Polar metabolites in cultured primary human pulmonary artery smooth muscle cells

Primary smooth muscle cells from human pulmonary arteries were grown in smooth muscle growth medium with growth factors and serum, then quickly washed and extracted in cold methanol. The polar metabolites were measured by HILIC LC-MS. These are the untreated control cells of an experiment on branched-chain alpha-ketoacids.

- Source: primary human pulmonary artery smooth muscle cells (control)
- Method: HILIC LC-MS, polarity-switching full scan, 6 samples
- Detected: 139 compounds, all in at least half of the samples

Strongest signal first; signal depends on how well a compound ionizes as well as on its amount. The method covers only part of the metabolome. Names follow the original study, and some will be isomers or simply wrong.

1. Glutamine
2. Proline
3. Phosphocholine
4. Creatine
5. Leucine
6. Glutathione
7. Pantothenic acid
8. Isoleucine
9. Glycerophosphocholine
10. Choline
11. Glutamic acid
12. Valine
13. Phenylalanine
14. Histidine
15. Nicotinamide
16. Pyridoxine
17. Malic acid
18. Arginine
19. Aspartic acid
20. Acetylcarnitine
21. Citric acid
22. Methionine
23. Lactic acid
24. Carnitine
25. Lysine
26. Creatinine
27. NAD+
28. Phosphocreatine
29. Betaine
30. Threonine
31. Hydroxyproline
32. Tyrosine
33. Acetylcholine
34. UDP-N-acetylglucosamine
35. Alanine
36. N-Acetylaspartic acid
37. Asparagine
38. ATP
39. S-Adenosylmethionine
40. 4-Methyl-2-oxopentanoic acid
41. Serine
42. Aconitic acid
43. CAR 3:0
44. Glycine
45. Tryptophan
46. Thiamine
47. 2-Oxoglutaric acid
48. 5'-Methylthioadenosine
49. Stearic acid
50. Palmitic acid
51. UDP-glucose
52. CAR 4:0
53. 2-Hydroxyglutaric acid
54. N-Acetylglutamic acid
55. Trimethyllysine
56. Glutathione disulfide
57. 3-Phosphoglyceric acid
58. Sorbitol
59. Fumaric acid
60. Succinic acid
61. myo-Inositol
62. GABA
63. Hypoxanthine
64. Taurine
65. Glyceraldehyde 3-phosphate
66. Pyridoxal
67. ADP
68. Fructose 1,6-bisphosphate
69. N-Acetylmethionine
70. Glycerol 3-phosphate
71. AMP
72. Allantoin
73. Aminoadipic acid
74. Xanthine
75. Pyruvic acid
76. UTP
77. beta-Alanine
78. Methionine sulfoxide
79. 1-Methyladenosine
80. S-Adenosylhomocysteine
81. Ornithine
82. Phosphoserine
83. Pseudouridine
84. Glucose
85. N-Acetylalanine
86. Citrulline
87. Phosphoethanolamine
88. UDP
89. UDP-glucuronic acid
90. Carbamoylaspartic acid
91. Ribitol
92. Glucose 6-phosphate
93. CDP-choline
94. NADH
95. Dihydroxyacetone phosphate
96. CTP
97. GTP
98. Carnosine
99. Fructose
100. Cystathionine
101. Phosphoenolpyruvic acid
102. Kynurenine
103. Uric acid
104. Oleic acid
105. CoA
106. Argininosuccinic acid
107. Glyceric acid
108. Glucuronic acid
109. UMP
110. Glycerol
111. Acetylglutamine
112. Hypotaurine
113. Glucaric acid
114. NADP+
115. Uridine
116. CDP
117. GDP
118. Glucose 1-phosphate
119. 3-Hydroxybutyric acid
120. CDP-ethanolamine
121. Orotic acid
122. Sedoheptulose 7-phosphate
123. NADPH
124. Inosine
125. Ribose 5-phosphate
126. 2-Hydroxybutyric acid
127. Cytidine
128. GDP-mannose
129. Cystine
130. Thymidine
131. GMP
132. Guanidoacetic acid
133. CMP
134. O-Acetylserine
135. IMP
136. FAD
137. Deoxycytidine
138. Xanthosine
139. dTMP

Free amino acids lead the ranking, especially glutamine and proline, alongside phosphocholine, creatine and glutathione. Proline and hydroxyproline fit cells that make collagen. Some vitamins, such as pantothenic acid and pyridoxine, are supplied by the culture medium and may partly reflect uptake. Each compound ionises with its own efficiency, so the ranking is only a rough guide to abundance.